**nduc-2 – NADH dehydrogenase [ubiquinone] 1 subunit C2, Caenorhabditis elegans**

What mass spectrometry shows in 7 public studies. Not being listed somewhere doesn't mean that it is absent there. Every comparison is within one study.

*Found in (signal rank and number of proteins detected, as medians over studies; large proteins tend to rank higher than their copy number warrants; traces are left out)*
- intestine  rank 570 of 2200 (1 study)
- whole organism  rank 1500 of 4300 (2 studies, 760 to 2200)
- L4 larva  rank 970 of 1700 (1 study)
- whole animal  rank 2400 of 4700 (2 studies, 1700 to 3000)

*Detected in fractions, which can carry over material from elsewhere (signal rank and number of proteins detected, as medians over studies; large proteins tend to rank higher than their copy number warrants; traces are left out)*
- whole animal, polysomes  rank 330 of 2900 (1 study)
- whole animal, insoluble fraction  rank 790 of 3900 (1 study)